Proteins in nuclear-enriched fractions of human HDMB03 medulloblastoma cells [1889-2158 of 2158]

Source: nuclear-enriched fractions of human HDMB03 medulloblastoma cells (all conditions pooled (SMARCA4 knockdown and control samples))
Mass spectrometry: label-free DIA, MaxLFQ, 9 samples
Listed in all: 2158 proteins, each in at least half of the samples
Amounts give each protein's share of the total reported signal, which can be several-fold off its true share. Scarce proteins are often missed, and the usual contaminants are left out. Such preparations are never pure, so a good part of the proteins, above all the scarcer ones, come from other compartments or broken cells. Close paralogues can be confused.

CDKN2AIP N-terminal-like protein (CDKN2AIPNL): 36 ppm; RNA 3'-terminal phosphate cyclase (RTCA): 36 ppm; Triokinase/FMN cyclase (TKFC): 36 ppm, found in 7 of 9; Putative E3 ubiquitin-protein ligase UBR7 (UBR7): 36 ppm, found in 8 of 9; Protein transport protein Sec24C (SEC24C): 36 ppm; Talin-2 (TLN2): 36 ppm, found in 6 of 9; NADH dehydrogenase [ubiquinone] 1 alpha subcomplex subunit 9, mitochondrial (NDUFA9): 36 ppm; Uroporphyrinogen decarboxylase (UROD): 36 ppm; DNA primase large subunit (PRIM2): 36 ppm; Ribosome biogenesis protein WDR12 (WDR12): 36 ppm; Lipid droplet-associated hydrolase (LDAH): 36 ppm; Translation factor GUF1, mitochondrial (GUF1): 36 ppm; Proliferation marker protein Ki-67 (MKI67): 36 ppm; Inactive hydroxysteroid dehydrogenase-like protein 1 (HSDL1): 35 ppm; Cell growth-regulating nucleolar protein (LYAR): 35 ppm; Pre-mRNA-splicing regulator WTAP (WTAP): 35 ppm; Prolyl 3-hydroxylase 1 (P3H1): 35 ppm; Lysophospholipase-like protein 1 (LYPLAL1): 35 ppm; Large ribosomal subunit protein uL10m (MRPL10): 35 ppm.
Putative GTP-binding protein 6 (GTPBP6): 35 ppm; Mitochondrial Rho GTPase 1 (RHOT1): 35 ppm; Dynamin-like GTPase OPA1, mitochondrial (OPA1): 35 ppm; Putative RNA-binding protein 15B (RBM15B): 34 ppm; U3 small nucleolar RNA-associated protein 4 homolog (UTP4): 34 ppm; Nucleoporin Nup37 (NUP37): 34 ppm; Unconventional prefoldin RPB5 interactor 1 (URI1): 34 ppm, found in 8 of 9; Heat shock factor protein 1 (HSF1): 34 ppm, found in 6 of 9; Gamma-tubulin complex component 2 (TUBGCP2): 34 ppm; Clustered mitochondria protein homolog (CLUH): 34 ppm; PSME3-interacting protein (PSME3IP1): 34 ppm; Calcium-binding protein 39 (CAB39): 34 ppm; Serine/threonine-protein phosphatase 4 catalytic subunit (PPP4C): 34 ppm; Heat shock 70 kDa protein 1-like (HSPA1L): 33 ppm, found in 7 of 9; Forkhead box protein O3 (FOXO3): 33 ppm; ATPase family AAA domain-containing protein 3A (ATAD3A): 33 ppm; Histone demethylase UTY (UTY): 33 ppm; EH domain-containing protein 1 (EHD1): 33 ppm; E3 ubiquitin-protein ligase RING1 (RING1): 32 ppm, found in 8 of 9.
Cytochrome c oxidase subunit 6C (COX6C): 32 ppm, found in 8 of 9; Mitochondrial ribonuclease P catalytic subunit (PRORP): 32 ppm; Splicing factor, suppressor of white-apricot homolog (SFSWAP): 32 ppm; Engulfment and cell motility protein 1 (ELMO1): 32 ppm; Mediator of RNA polymerase II transcription subunit 17 (MED17): 32 ppm; Amino acid transporter heavy chain SLC3A2 (SLC3A2): 32 ppm, found in 8 of 9; Centrosomal protein of 170 kDa (CEP170): 32 ppm, found in 8 of 9; Bcl-2-like protein 13 (BCL2L13): 32 ppm; Insulin-like growth factor 2 mRNA-binding protein 2 (IGF2BP2): 32 ppm; NEDD8-activating enzyme E1 regulatory subunit (NAE1): 31 ppm; Coatomer subunit zeta-1 (COPZ1): 31 ppm; Bromodomain-containing protein 7 (BRD7): 31 ppm, found in 8 of 9; tRNA (guanine(10)-N(2))-methyltransferase TRMT11 (TRMT11): 31 ppm; Integrator complex subunit 5 (INTS5): 31 ppm; Hydroxymethylglutaryl-CoA lyase, mitochondrial (HMGCL): 31 ppm; Cell division cycle protein 23 homolog (CDC23): 31 ppm; MICOS complex subunit MIC60 (IMMT): 31 ppm, found in 8 of 9; Dedicator of cytokinesis protein 9 (DOCK9): 31 ppm; 2-methoxy-6-polyprenyl-1,4-benzoquinol methylase, mitochondrial (COQ5): 31 ppm.
Vacuolar protein sorting-associated protein 26A (VPS26A): 31 ppm; FAD synthase (FLAD1): 31 ppm, found in 8 of 9; Regulator of nonsense transcripts 2 (UPF2): 31 ppm; Calponin-2 (CNN2): 31 ppm, found in 8 of 9; Probable rRNA-processing protein EBP2 (EBNA1BP2): 31 ppm, found in 8 of 9; Rap1 GTPase-GDP dissociation stimulator 1 (RAP1GDS1): 31 ppm; G-patch domain and KOW motifs-containing protein (GPKOW): 31 ppm, found in 8 of 9; PAX3- and PAX7-binding protein 1 (PAXBP1): 30 ppm; Transcription elongation factor SPT6 (SUPT6H): 30 ppm; Probable ATP-dependent RNA helicase DDX28 (DDX28): 30 ppm; Histone-lysine N-methyltransferase SMYD3 (SMYD3): 30 ppm; Proteasomal ubiquitin receptor ADRM1 (ADRM1): 29 ppm; Probable cytosolic iron-sulfur protein assembly protein CIAO1 (CIAO1): 29 ppm; Ribosomal biogenesis protein LAS1L (LAS1L): 29 ppm, found in 8 of 9; YEATS domain-containing protein 2 (YEATS2): 29 ppm; E3 ubiquitin-protein ligase RAD18 (RAD18): 29 ppm; Probable ATP-dependent RNA helicase DDX47 (DDX47): 29 ppm; Vitamin K epoxide reductase complex subunit 1-like protein 1 (VKORC1L1): 29 ppm; Solute carrier family 2, facilitated glucose transporter member 1 (SLC2A1): 29 ppm.
Forkhead box protein P1 (FOXP1): 29 ppm; BH3-interacting domain death agonist (BID): 29 ppm, found in 8 of 9; V-type proton ATPase subunit C 1 (ATP6V1C1): 29 ppm, found in 8 of 9; UV excision repair protein RAD23 homolog A (RAD23A): 29 ppm, found in 5 of 9; Protein FRG1 (FRG1): 29 ppm, found in 8 of 9; Kinetochore protein NDC80 homolog (NDC80): 28 ppm; La-related protein 4 (LARP4): 28 ppm; Alpha-1B-glycoprotein (A1BG): 28 ppm, found in 7 of 9; Integrator complex subunit 10 (INTS10): 28 ppm, found in 6 of 9; Trimethyllysine dioxygenase, mitochondrial (TMLHE): 28 ppm; GTP-binding protein 10 (GTPBP10): 28 ppm; Mitogen-activated protein kinase 14 (MAPK14): 28 ppm; Glycylpeptide N-tetradecanoyltransferase 1 (NMT1): 28 ppm, found in 7 of 9; U3 small nucleolar RNA-associated protein 15 homolog (UTP15): 28 ppm; DNA polymerase delta subunit 2 (POLD2): 28 ppm; SURP and G-patch domain-containing protein 1 (SUGP1): 28 ppm, found in 7 of 9; GTPase-activating protein and VPS9 domain-containing protein 1 (GAPVD1): 27 ppm; Spermatid perinuclear RNA-binding protein (STRBP): 27 ppm; Ubiquilin-2 (UBQLN2): 27 ppm.
E3 ubiquitin-protein ligase HUWE1 (HUWE1): 27 ppm; A-kinase anchor protein 8 (AKAP8): 27 ppm, found in 7 of 9; Dachshund homolog 1 (DACH1): 27 ppm; Ubiquitin-like-conjugating enzyme ATG3 (ATG3): 27 ppm; NIF3-like protein 1 (NIF3L1): 27 ppm; RNA-binding protein 47 (RBM47): 27 ppm, found in 7 of 9; DNA-directed RNA polymerase II subunit RPB1 (POLR2A): 27 ppm, found in 7 of 9; Armadillo repeat-containing X-linked protein 3 (ARMCX3): 27 ppm; THAP domain-containing protein 11 (THAP11): 27 ppm; Aspartyl/asparaginyl beta-hydroxylase (ASPH): 27 ppm; Glutamine and serine-rich protein 1 (QSER1): 26 ppm; Haloacid dehalogenase-like hydrolase domain-containing protein 2 (HDHD2): 26 ppm; DNA-directed RNA polymerase II subunit RPB4 (POLR2D): 26 ppm; Probable proline--tRNA ligase, mitochondrial (PARS2): 26 ppm; Gamma-adducin (ADD3): 26 ppm, found in 8 of 9; CDKN2A-interacting protein (CDKN2AIP): 26 ppm, found in 7 of 9; Exportin-4 (XPO4): 26 ppm, found in 8 of 9; Dual specificity mitogen-activated protein kinase kinase 3 (MAP2K3): 26 ppm; Ubiquitin carboxyl-terminal hydrolase 13 (USP13): 26 ppm, found in 7 of 9.
NudC domain-containing protein 1 (NUDCD1): 26 ppm, found in 6 of 9; Cyclin-dependent kinase 9 (CDK9): 26 ppm; Probable RNA-binding protein EIF1AD (EIF1AD): 26 ppm; MORC family CW-type zinc finger protein 3 (MORC3): 26 ppm; Synaptobrevin homolog YKT6 (YKT6): 26 ppm; NADH dehydrogenase [ubiquinone] 1 alpha subcomplex subunit 12 (NDUFA12): 26 ppm; Rab3 GTPase-activating protein non-catalytic subunit (RAB3GAP2): 25 ppm; 182 kDa tankyrase-1-binding protein (TNKS1BP1): 25 ppm; Histone-lysine N-methyltransferase EHMT2 (EHMT2): 25 ppm; Rab-like protein 6 (RABL6): 25 ppm, found in 8 of 9; Hyaluronan mediated motility receptor (HMMR): 25 ppm, found in 6 of 9; Pre-mRNA-splicing factor ATP-dependent RNA helicase DHX16 (DHX16): 25 ppm; Calpain small subunit 1 (CAPNS1): 25 ppm; Pre-rRNA-processing protein TSR2 homolog (TSR2): 25 ppm; Protein polybromo-1 (PBRM1): 25 ppm, found in 7 of 9; AT-rich interactive domain-containing protein 1B (ARID1B): 25 ppm, found in 8 of 9; Actin-histidine N-methyltransferase (SETD3): 25 ppm; ATPase family gene 2 protein homolog B (AFG2B): 25 ppm; Mannosyl-oligosaccharide glucosidase (MOGS): 25 ppm.
Ribosome-binding protein 1 (RRBP1): 24 ppm, found in 5 of 9; Ankyrin-2 (ANK2): 24 ppm; SURP and G-patch domain-containing protein 2 (SUGP2): 24 ppm; Dynein light chain Tctex-type 1 (DYNLT1): 24 ppm, found in 6 of 9; Mitotic-spindle organizing protein 2B (MZT2B): 24 ppm; Serine/threonine-protein kinase Chk2 (CHEK2): 24 ppm; Spindle and kinetochore-associated protein 3 (SKA3): 24 ppm; Transcription initiation factor IIB (GTF2B): 23 ppm, found in 8 of 9; Gem-associated protein 5 (GEMIN5): 23 ppm, found in 7 of 9; Origin recognition complex subunit 2 (ORC2): 23 ppm, found in 8 of 9; Anaphase-promoting complex subunit 15 (ANAPC15): 23 ppm, found in 8 of 9; Integrator complex subunit 11 (INTS11): 23 ppm; Pleckstrin homology domain-containing family A member 5 (PLEKHA5): 23 ppm, found in 8 of 9; Ubiquitin carboxyl-terminal hydrolase 8 (USP8): 23 ppm; U6 snRNA-associated Sm-like protein LSm1 (LSM1): 23 ppm; Actin-related protein 6 (ACTR6): 23 ppm, found in 6 of 9; Chromosome alignment-maintaining phosphoprotein 1 (CHAMP1): 23 ppm; Probable ATP-dependent RNA helicase DDX49 (DDX49): 23 ppm; Hippocalcin-like protein 1 (HPCAL1): 23 ppm.
Acetyl-CoA carboxylase 1 (ACACA): 23 ppm; Ras-related protein Rab-1A (RAB1A): 23 ppm; Cytoplasmic aconitate hydratase (ACO1): 22 ppm; BTB/POZ domain-containing protein KCTD15 (KCTD15): 22 ppm; E3 UFM1-protein ligase 1 (UFL1): 22 ppm; Nibrin (NBN): 22 ppm, found in 8 of 9; Peroxiredoxin-like 2A (PRXL2A): 22 ppm, found in 8 of 9; Telomeric repeat-binding factor 2-interacting protein 1 (TERF2IP): 22 ppm; F-actin-uncapping protein LRRC16A (CARMIL1): 22 ppm, found in 6 of 9; NAD(P)H oxidoreductase RTN4IP1, mitochondrial (RTN4IP1): 22 ppm; DNA-directed RNA polymerase II subunit RPB2 (POLR2B): 22 ppm; E1A-binding protein p400 (EP400): 22 ppm; Signal transducer and activator of transcription 1-alpha/beta (STAT1): 22 ppm, found in 7 of 9; RNA polymerase-associated protein CTR9 homolog (CTR9): 22 ppm; Dual specificity protein kinase TTK (TTK): 21 ppm; DNA replication complex GINS protein PSF3 (GINS3): 21 ppm; Rho guanine nucleotide exchange factor 12 (ARHGEF12): 21 ppm, found in 7 of 9; Histone deacetylase 3 (HDAC3): 21 ppm, found in 8 of 9; Ankyrin repeat domain-containing protein SOWAHC (SOWAHC): 20 ppm, found in 6 of 9.
DNA polymerase delta catalytic subunit (POLD1): 20 ppm; Transcription initiation factor TFIID subunit 6 (TAF6): 20 ppm; von Willebrand factor A domain-containing protein 8 (VWA8): 20 ppm; DNA polymerase alpha catalytic subunit (POLA1): 20 ppm; DNA topoisomerase 2-alpha (TOP2A): 20 ppm; Glutaminase liver isoform, mitochondrial (GLS2): 19 ppm; COUP transcription factor 2 (NR2F2): 19 ppm; Ribonucleoside-diphosphate reductase subunit M2 (RRM2): 19 ppm; Protein virilizer homolog (VIRMA): 19 ppm, found in 7 of 9; Epidermal growth factor receptor substrate 15-like 1 (EPS15L1): 19 ppm, found in 7 of 9; Synapse-associated protein 1 (SYAP1): 19 ppm, found in 8 of 9; Deoxynucleotidyltransferase terminal-interacting protein 1 (DNTTIP1): 19 ppm; Transmembrane emp24 domain-containing protein 9 (TMED9): 18 ppm; Proteasome inhibitor PI31 subunit (PSMF1): 18 ppm; Ribonucleoside-diphosphate reductase large subunit (RRM1): 18 ppm; Ubiquinol-cytochrome c reductase complex assembly factor 6 (UQCC6): 18 ppm; Myb-binding protein 1A (MYBBP1A): 18 ppm, found in 8 of 9; GATOR2 complex protein MIOS (MIOS): 18 ppm; Inverted formin-2 (INF2): 17 ppm, found in 5 of 9.
FAST kinase domain-containing protein 1, mitochondrial (FASTKD1): 17 ppm, found in 6 of 9; Pachytene checkpoint protein 2 homolog (TRIP13): 17 ppm, found in 8 of 9; CCR4-NOT transcription complex subunit 9 (CNOT9): 17 ppm, found in 7 of 9; DNA mismatch repair protein Mlh1 (MLH1): 17 ppm; Nucleobindin-1 (NUCB1): 17 ppm; Nucleoporin p54 (NUP54): 17 ppm; Myc proto-oncogene protein (MYC): 16 ppm, found in 6 of 9; Protein strawberry notch homolog 1 (SBNO1): 16 ppm; Protein LSM14 homolog B (LSM14B): 16 ppm; RNA binding motif protein, X-linked-like-1 (RBMXL1): 16 ppm; RNA polymerase II-associated protein 3 (RPAP3): 16 ppm, found in 5 of 9; Eukaryotic translation initiation factor 4 gamma 2 (EIF4G2): 15 ppm; Lamin-B2 (LMNB2): 15 ppm, found in 5 of 9; Vesicle-trafficking protein SEC22b (SEC22B): 15 ppm, found in 6 of 9; Phosphatidylglycerophosphatase and protein-tyrosine phosphatase 1 (PTPMT1): 15 ppm; E3 ubiquitin-protein ligase UHRF1 (UHRF1): 14 ppm, found in 8 of 9; Mediator of RNA polymerase II transcription subunit 23 (MED23): 14 ppm; Inositol hexakisphosphate and diphosphoinositol-pentakisphosphate kinase 2 (PPIP5K2): 14 ppm; Cytospin-A (SPECC1L): 14 ppm, found in 5 of 9.
Integrator complex subunit 15 (INTS15): 14 ppm, found in 8 of 9; DnaJ homolog subfamily C member 10 (DNAJC10): 14 ppm; Procollagen galactosyltransferase 1 (COLGALT1): 14 ppm, found in 8 of 9; Ras-related protein Rab-21 (RAB21): 14 ppm; AF4/FMR2 family member 4 (AFF4): 13 ppm, found in 7 of 9; Heat shock 70 kDa protein 12A (HSPA12A): 13 ppm; Max-binding protein MNT (MNT): 13 ppm, found in 8 of 9; DNA methyltransferase 1-associated protein 1 (DMAP1): 13 ppm; Phosphoglucomutase-1 (PGM1): 12 ppm; DNA-binding protein REPIN1 (REPIN1): 12 ppm; Mitochondrial amidoxime-reducing component 1 (MTARC1): 12 ppm, found in 8 of 9; Nuclear pore complex protein Nup214 (NUP214): 12 ppm, found in 6 of 9; Cullin-4A (CUL4A): 12 ppm, found in 7 of 9; Zinc finger CCHC domain-containing protein 3 (ZCCHC3): 12 ppm, found in 7 of 9; U8 snoRNA-decapping enzyme (NUDT16): 12 ppm, found in 7 of 9; Cordon-bleu protein-like 1 (COBLL1): 12 ppm; Leucine zipper protein 1 (LUZP1): 12 ppm, found in 5 of 9; AP-3 complex subunit beta-1 (AP3B1): 12 ppm; Condensin-2 complex subunit D3 (NCAPD3): 11 ppm, found in 8 of 9.
Neutral amino acid transporter B(0) (SLC1A5): 11 ppm, found in 6 of 9; Protein MEMO1 (MEMO1): 11 ppm, found in 5 of 9; mRNA-capping enzyme (RNGTT): 11 ppm, found in 6 of 9; Epidermal growth factor receptor kinase substrate 8 (EPS8): 11 ppm, found in 7 of 9; Glycogen phosphorylase, brain form (PYGB): 11 ppm; Mothers against decapentaplegic homolog 2 (SMAD2): 11 ppm, found in 6 of 9; UPF0488 protein C8orf33 (C8orf33): 10 ppm, found in 6 of 9; Nuclear pore complex protein Nup153 (NUP153): 10 ppm, found in 7 of 9; BEN domain-containing protein 3 (BEND3): 10 ppm, found in 7 of 9; Peptidylprolyl isomerase domain and WD repeat-containing protein 1 (PPWD1): 9.8 ppm, found in 8 of 9; Coilin (COIL): 9.7 ppm, found in 8 of 9; Ankyrin repeat and KH domain-containing protein 1 (ANKHD1): 9.6 ppm, found in 7 of 9; Bifunctional coenzyme A synthase (COASY): 9.6 ppm, found in 7 of 9; Charged multivesicular body protein 2a (CHMP2A): 9.2 ppm, found in 8 of 9; Cystathionine gamma-lyase (CTH): 9 ppm; Endonuclease III-like protein 1 (NTHL1): 8.8 ppm; Brefeldin A-inhibited guanine nucleotide-exchange protein 1 (ARFGEF1): 8.7 ppm; Chromodomain-helicase-DNA-binding protein 3 (CHD3): 8.3 ppm, found in 5 of 9; Importin-8 (IPO8): 8.2 ppm, found in 6 of 9.
COP9 signalosome complex subunit 5 (COPS5): 8.1 ppm, found in 6 of 9; Vacuolar protein sorting-associated protein 4B (VPS4B): 7.9 ppm, found in 6 of 9; Nuclear pore complex protein Nup85 (NUP85): 7.6 ppm, found in 6 of 9; Recombining binding protein suppressor of hairless (RBPJ): 7.5 ppm, found in 6 of 9; Serine-protein kinase ATM (ATM): 7.5 ppm, found in 8 of 9; TBC domain-containing protein kinase-like protein (TBCK): 7.4 ppm, found in 8 of 9; BRI3-binding protein (BRI3BP): 7.3 ppm, found in 5 of 9; Sterol-4-alpha-carboxylate 3-dehydrogenase, decarboxylating (NSDHL): 7.3 ppm, found in 5 of 9; NAD(+) hydrolase SARM1 (SARM1): 7.2 ppm, found in 8 of 9; Scaffold protein ILK (ILK): 7 ppm, found in 8 of 9; DCN1-like protein 1 (DCUN1D1): 6.5 ppm, found in 7 of 9; Glycogen debranching enzyme (AGL): 6.4 ppm, found in 6 of 9; Nucleoredoxin (NXN): 6.3 ppm; D-beta-hydroxybutyrate dehydrogenase, mitochondrial (BDH1): 6.2 ppm, found in 8 of 9; Metastasis-associated protein MTA3 (MTA3): 5.4 ppm, found in 8 of 9; AP-2 complex subunit mu (AP2M1): 5.3 ppm, found in 6 of 9; Gamma-tubulin complex component 3 (TUBGCP3): 5.1 ppm; Ribosome biogenesis regulatory protein homolog (RRS1): 5 ppm, found in 6 of 9; Flotillin-1 (FLOT1): 5 ppm, found in 5 of 9.
Adenylyl cyclase-associated protein 2 (CAP2): 4.8 ppm, found in 5 of 9; WD repeat-containing protein 74 (WDR74): 4.7 ppm, found in 5 of 9; Ras-related protein Rab-12 (RAB12): 3.5 ppm, found in 5 of 9; DNA primase small subunit (PRIM1): 3.4 ppm, found in 7 of 9.